== Polar metabolites in human CAL120 breast cancer cells treated with the FASN inhibitor GSK2194069 ==

CAL120, a triple-negative human breast cancer cell line, was cultured for 24 hours with 1 µM GSK2194069 and its intracellular metabolites were extracted in cold methanol. GSK2194069 is a potent, selective inhibitor of fatty acid synthase (FASN), the enzyme that builds palmitate from acetyl-CoA and malonyl-CoA. Blocking FASN is expected to back up its substrate malonyl-CoA and disturb connected pathways. Metabolites were measured by targeted HILIC mass spectrometry in positive ion mode.

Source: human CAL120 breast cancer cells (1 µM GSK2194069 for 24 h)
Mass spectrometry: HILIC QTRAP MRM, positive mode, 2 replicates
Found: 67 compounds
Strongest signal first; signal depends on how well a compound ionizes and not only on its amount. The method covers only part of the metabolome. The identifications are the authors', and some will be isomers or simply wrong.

Glutathione
Pyroglutamic acid
CAR 2:0
Alanine
ATP
Proline
4-Hydroxyproline
Methionine
CAR 3:0
Carnitine
Tyrosine
CAR 5:0
NAD+
Isoleucine
Glutamine
Choline
ADP
Leucine
Tryptophan
Asparagine
Glycine
Guanosine
Valine
Inosine
Serine
Threonine
Pantothenic acid
Urea
Nicotinamide
Thiamine
Pyridoxine
Acetyl-CoA
Histidine  detected in 1 of 2
Lysine
Ornithine
Biotin
Malonyl-CoA
Guanine
Cytidine
NADH
CAR 18:1
Citrulline
Ethanolamine
CAR 16:0
Adenine
beta-Alanine
CAR 18:0
CAR 6:0
CAR 14:0
CAR 16:1
CAR 14:1
CAR 22:1
CAR 20:1
Folic acid
CAR 17:0
CAR 10:0
Thymidine
4-Aminobenzoic acid
CAR 15:0
CAR 12:0
CAR 17:1
CAR 13:0
CAR 1:0
CAR 12:1
Myristoyl-CoA
CAR 11:0
Adenosylcobalamin

Glutathione, pyroglutamic acid and acetylcarnitine give the strongest signals, followed by alanine, ATP and several amino acids. The FASN substrates acetyl-CoA and malonyl-CoA are detected at much lower signal. Signals in targeted assays depend on how well each compound ionizes, so ranks across compounds only roughly reflect amounts.